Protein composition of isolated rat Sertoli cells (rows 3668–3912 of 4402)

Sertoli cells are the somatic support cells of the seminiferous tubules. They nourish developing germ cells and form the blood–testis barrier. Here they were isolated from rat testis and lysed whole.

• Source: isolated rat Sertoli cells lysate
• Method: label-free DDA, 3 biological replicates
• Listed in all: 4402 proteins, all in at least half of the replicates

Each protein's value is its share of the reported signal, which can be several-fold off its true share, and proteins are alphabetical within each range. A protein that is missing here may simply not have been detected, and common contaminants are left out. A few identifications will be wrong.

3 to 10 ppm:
• 1700016D06Rik Uncharacterized protein
• 1700020N01Rikl RIKEN cDNA 1700020N01 gene like
• A0A0G2K4H3 Uncharacterized protein
• A0A0G2K5D3 Uncharacterized protein
• Aamp Aamp protein
• Aars2 Alanine--tRNA ligase, mitochondrial
• Aasdhppt L-aminoadipate-semialdehyde dehydrogenase-phosphopantetheinyl transferase
• Acsl4 Long-chain-fatty-acid--CoA ligase 4
• Adad2 Adenosine deaminase domain-containing 2
• Adam32 ADAM metallopeptidase domain 32
• Adcy9 Adenylate cyclase 9
• Agpat3 Agpat3 protein
• Ahctf1 AT hook-containing transcription factor 1
• Akap4 A-kinase anchor protein 4
• Aldoc Fructose-bisphosphate aldolase
• Angel1 Protein angel homolog 1
• Angel2 Angel homolog 2
• Ank1 Ankyrin 1
• Ankrd36 Ankyrin repeat domain 36
• Arhgap35 Rho GTPase-activating protein 35
• Arl6ip1 ADP-ribosylation factor-like 6 interacting protein 1
• Ash2l ASH2-like histone lysine methyltransferase complex subunit
• Atg16l1 Autophagy-related 16-like 1
• Bbs1 Bardet-Biedl syndrome 1
• Becn1 Beclin-1
• Bri3bp Bri3 binding protein
• Bysl Bystin
• Ccdc39 Coiled-coil domain-containing protein 39
• Cd151 CD151 antigen
• Cdk12 Cyclin-dependent kinase 12
• Cdk16 Cyclin-dependent kinase 16
• Cep41 Centrosomal protein of 41 kDa
• Cfap20 Cilia- and flagella-associated protein 20
• Cfap206 Cilia- and flagella-associated protein 206
• Champ1 Chromosome alignment maintaining phosphoprotein 1
• Chd1 Chromodomain helicase DNA-binding protein 1
• Chfr Checkpoint with forkhead and ring finger domains
• CK049_RAT UPF0705 protein C11orf49 homolog
• Ckap2l Cytoskeleton-associated protein 2-like
• Clmn Calmin
• Cpm Carboxypeptidase M
• Crisp2 Cysteine-rich secretory protein 2
• Csnk2b Casein kinase II subunit beta
• Cstf1 Cleavage stimulation factor subunit 1
• Ctgf Connective tissue growth factor
• Cttn Cortactin, isoform CRA_c
• Cwc15 Spliceosome-associated protein CWC15 homolog
• Dbil5 Diazepam-binding inhibitor-like 5
• Dcaf6 DDB1 and CUL4-associated factor 6
• Ddrgk1 DDRGK domain-containing 1
• Ddx18 RNA helicase
• Ddx24 DEAD (Asp-Glu-Ala-Asp) box polypeptide 24
• Ddx47 DEAD (Asp-Glu-Ala-Asp) box polypeptide 47, isoform CRA_a
• Ddx49 Ddx49 protein
• Denr Density-regulated protein
• Dhx38 DEAH-box helicase 38
• Dmxl1 Dmx-like 1
• Dmxl2 Dmx-like 2
• Dnah2 Dynein, axonemal, heavy chain 2
• Dnajb3 DnaJ heat shock protein family (Hsp40) member B3
• Dnajc5 DnaJ (Hsp40) homolog, subfamily C, member 5, isoform CRA_a
• Dnajc9 DnaJ (Hsp40) homolog, subfamily C, member 9 (Predicted)
• Dnttip1 Deoxynucleotidyltransferase terminal-interacting protein 1
• Dpf2 Double PHD fingers 2
• Dym Dymeclin
• Elavl2 ELAV-like protein
• Epn3 Epsin-3
• Ercc2 ERCC excision repair 2, TFIIH core complex helicase subunit
• Ercc3 General transcription and DNA repair factor IIH helicase/translocase subunit XPB
• Fam170b Family with sequence similarity 170, member B
• Fam172a Family with sequence similarity 172, member A
• Fto Alpha-ketoglutarate-dependent dioxygenase FTO
• Galnt1 Polypeptide N-acetylgalactosaminyltransferase 1
• H2afy2 Core histone macro-H2A
• Hace1 E3 ubiquitin-protein ligase HACE1
• Hat1 Histone acetyltransferase type B catalytic subunit
• Hck Tyrosine-protein kinase HCK
• Hemgn Hemogen
• Hipk4 Homeodomain-interacting protein kinase 4
• Hist2h3c2 Histone H3
• Hmces Abasic site processing protein HMCES
• Hnrnph2 Heterogeneous nuclear ribonucleoprotein H2
• Hook2 Hook microtubule-tethering protein 2
• Hspbap1 HSPB1-associated protein 1
• Htra1 Serine protease HTRA1
• Ift22 Intraflagellar transport protein 22 homolog
• Ift43 Intraflagellar transport 43
• Igtp Interferon gamma-induced GTPase
• Iqcd IQ domain-containing protein D
• Khdrbs3 KH domain-containing, RNA-binding, signal transduction-associated protein 3
• Kmt2b Histone-lysine N-methyltransferase
• Knstrn Small kinetochore-associated protein
• Kpna4 Importin subunit alpha
• Kpna6 Importin subunit alpha
• Lclat1 Lysocardiolipin acyltransferase 1
• Lgals3bp Galectin-3-binding protein
• Lims1 LIM and senescent cell antigen-like-containing domain protein
• Llgl1 Lethal(2) giant larvae protein homolog 1
• LOC100361265 RCG64283-like
• LOC100361838 Small nuclear ribonucleoprotein E
• LOC100366231 X-linked lymphocyte-regulated 5C-like
• LOC361635 Similar to RIKEN cDNA 9030624J02
• Lrrc49 Leucine-rich repeat-containing 49
• Lsm14a LSM14A mRNA-processing body assembly factor
• Luc7l LUC7-like
• Luc7l2 LUC7-like 2 (S. cerevisiae)
• Lyzl4 Lysozyme-like protein 4
• Magoh Protein mago nashi homolog
• Mapkbp1 Mitogen activated protein kinase binding protein 1 (Predicted)
• Mapre2 Microtubule-associated protein RP/EB family member 2
• Mark3 Non-specific serine/threonine protein kinase
• Med30 Mediator complex subunit 30
• Memo1 Protein MEMO1
• Mettl16 Methyltransferase-like protein
• Mlf1 Myeloid leukemia factor 1
• Mlh1 DNA mismatch repair protein Mlh1
• Mns1 Meiosis-specific nuclear structural protein 1
• Mov10l1 Mov10 RISC complex RNA helicase-like 1
• mrpl11 Mitochondrial ribosomal protein L11
• Mrpl14 Large ribosomal subunit protein uL14m
• Mrpl17 Large ribosomal subunit protein bL17m
• Mrpl28 Mitochondrial ribosomal protein L28
• Mrpl4 Mitochondrial ribosomal protein L4
• Mrpl40 Large ribosomal subunit protein mL40
• Mrpl46 Large ribosomal subunit protein mL46
• Mrps23 Mitochondrial ribosomal protein S23
• Mrps35 Mitochondrial ribosomal protein S35
• Mrps7 Small ribosomal subunit protein uS7m
• Mrto4 Ribosome assembly factor mrt4
• Msi2 Musashi RNA-binding protein 2
• Mtmr6 Phosphatidylinositol-3,5-bisphosphate 3-phosphatase MTMR6
• Ncbp3 Nuclear cap-binding subunit 3
• Nelfe Negative elongation factor complex member E
• Nif3l1 NIF3-like protein 1
• Nol6 Nucleolar protein 6
• Nt5dc2 5'-nucleotidase domain-containing protein 2
• Ntpcr Nucleoside-triphosphatase, cancer-related
• Nudt10 Nudix (nucleoside diphosphate-linked moiety X)-type motif 10
• Nudt3 Diphosphoinositol polyphosphate phosphohydrolase 1
• Nup37 Nucleoporin 37
• Nup43 LOC683983 protein
• Nup62 Nuclear pore glycoprotein p62
• Nusap1 Nucleolar and spindle-associated protein 1
• Ocrl Inositol polyphosphate 5-phosphatase OCRL
• Orc2 Origin recognition complex subunit 2
• Osbpl10 Oxysterol-binding protein
• Ostf1 Osteoclast-stimulating factor 1
• Pank3 Pantothenate kinase 3
• Pes1 Pescadillo homolog
• Pfn2 Profilin
• Pin4 Peptidyl-prolyl cis-trans isomerase
• Plcb4 Phosphoinositide phospholipase C
• Pofut2 Protein O-fucosyltransferase 2
• Pole3 DNA polymerase epsilon subunit 3
• Polr2f DNA-directed RNA polymerases I, II, and III subunit RPABC2
• Polr2j Polymerase (RNA) II (DNA directed) polypeptide J (Predicted)
• Pomgnt1 Protein O-linked-mannose beta-1,2-N-acetylglucosaminyltransferase 1
• Pop7 POP7 homolog, ribonuclease P/MRP subunit
• Pou2f1 POU domain protein
• Ppig Peptidyl-prolyl cis-trans isomerase G
• Ppil4 Peptidylprolyl isomerase-like 4
• Ppp1r9a Neurabin-1
• Ppp2r5c Protein phosphatase 2, regulatory subunit B', gamma
• Ppwd1 Peptidylprolyl isomerase domain and WD repeat containing 1 (Predicted)
• Prm3 Protamine-3
• Prps1l1 Phosphoribosyl pyrophosphate synthetase 1-like 1
• Prps2 Ribose-phosphate pyrophosphokinase 2
• Prrc2b Proline-rich coiled-coil 2B
• Prss37 Protease, serine, 37
• Prss45 Inactive serine protease 45
• Prss50 Uncharacterized protein
• Ptdss1 Phosphatidylserine synthase 1
• Ptpdc1 Protein tyrosine phosphatase domain-containing 1
• Pygm Alpha-1,4 glucan phosphorylase
• Rab2b RAB2B, member RAS oncogene family
• Ranbp6 RAN-binding protein 6
• Rb1cc1 RB1-inducible coiled-coil 1
• Rbm12 Copine-1-like
• Rbm45 Developmentally regulated RNA-binding protein 1
• Rbm46 RNA-binding motif protein 46
• Rbm8a RNA-binding protein 8A
• Rbpms RNA-binding protein with multiple splicing
• Rcor1 REST corepressor 1
• Rcor2 REST corepressor 2
• Reep4 Receptor expression-enhancing protein 4
• Rfx1 Regulatory factor X, 1 (Influences HLA class II expression) (Predicted)
• RGD1310166 Similar to Chromodomain-helicase-DNA-binding protein 1 (CHD-1)
• RGD1311575 Capping protein inhibiting regulator of actin dynamics
• RGD1563091 Similar to OEF2
• Rpa2 Replication protein A 32 kDa subunit
• Rpl22l1 RCG41580, isoform CRA_a
• Rpl30 Large ribosomal subunit protein eL30
• Rpl38 Large ribosomal subunit protein eL38
• Rpp30 Ribonuclease P/MRP subunit p30
• Rps27 Small ribosomal subunit protein eS27
• Rrp1b Ribosomal RNA-processing 1B
• Rtf1 Rtf1, Paf1/RNA polymerase II complex component, homolog (S. cerevisiae)
• Rufy1 RUN and FYVE domain-containing 1
• Samd4b Sterile alpha motif domain containing 4B
• Scaf8 Protein SCAF8
• Sdcbp Syntenin-1
• Sec13 Protein SEC13 homolog
• Sep15 Selenoprotein 15
• Sept5 Platelet glycoprotein Ib beta chain
• Skiv2l2 Ski2-like RNA helicase 2
• Slc25a26 Solute carrier family 25 member 26
• Slc25a32 Slc25a32 protein
• Smarca1 SWI/SNF-related, matrix-associated, actin-dependent regulator of chromatin, subfamily a, member 1
• Smarca2 SWI/SNF-related, matrix-associated, actin-dependent regulator of chromatin, subfamily a, member 2
• Smarcd3 RCG24403, isoform CRA_a
• Smpx Small muscular protein
• Spag1 Sperm-associated antigen 1
• Spata21 Spermatogenesis-associated protein 21
• Sptb Spectrin beta chain
• Stk17b Serine/threonine-protein kinase 17B
• Stx17 Syntaxin-17
• Syne3 Spectrin repeat-containing, nuclear envelope family member 3
• Tarsl2 Threonyl-tRNA synthetase-like 2
• Thoc1 THO complex subunit 1
• Thumpd3 Similar to THUMP domain containing 3 (Predicted), isoform CRA_a
• Timm21 Mitochondrial import inner membrane translocase subunit Tim21
• Tnpo2 Transportin 2
• Tprn Taperin
• Trappc6b Trafficking protein particle complex 6B
• Trmt112 Similar to RIKEN cDNA 0610038D11 (Predicted), isoform CRA_b
• Tubg1 Tubulin gamma-1 chain
• Tusc3 Tumor suppressor candidate 3
• Uap1 UDP-N-acetylglucosamine pyrophosphorylase 1
• Ube2e3 Ubiquitin-conjugating enzyme E2E 3
• Ubtf Nucleolar transcription factor 1
• Uhrf2 Ubiquitin-like with PHD and ring finger domains 2
• Upf3b UPF3 regulator of nonsense transcripts homolog B (Yeast) (Predicted)
• Usp3 Ubiquitinyl hydrolase 1
• Usp40 Ubiquitin-specific peptidase 40
• Vps4a Vacuolar protein sorting-associated protein 4A
• Wdr48 WD repeat domain 48
• Wdr6 tRNA (34-2'-O)-methyltransferase regulator WDR6
• Wdr60 WD repeat domain 60
• Wdr61 WD repeat-containing protein 61
• Wdr82 WD repeat domain 82
• Yars2 Tyrosine--tRNA ligase, mitochondrial
• Yeats4 YEATS domain containing 4 (Predicted), isoform CRA_b
• Zc3h15 Zinc finger CCCH domain-containing protein 15
• Zfp326 Zinc finger protein 326
• Zfp385a Zinc finger protein 385A